**Sus scrofa Guanine nucleotide-binding protein-like 3 (GNL3)**

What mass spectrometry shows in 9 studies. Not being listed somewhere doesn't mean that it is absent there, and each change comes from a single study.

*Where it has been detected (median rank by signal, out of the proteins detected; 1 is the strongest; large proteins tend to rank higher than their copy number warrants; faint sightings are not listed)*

peripheral blood mononuclear cells | no. 1400 of 2800 (1 study)
granulosa cells | no. 2100 of 3700 (2 studies, 1600 to 2600)
pancreatic ductal organoids | no. 3300 of 8300 (1 study)
anterior pituitary cells | no. 3000 of 6400 (1 study)
pancreas | no. 3600 of 6500 (2 studies, 2700 to 4400)
longissimus dorsi muscle | no. 3400 of 5100 (1 study)
liver | no. 3800 of 5600 (1 study)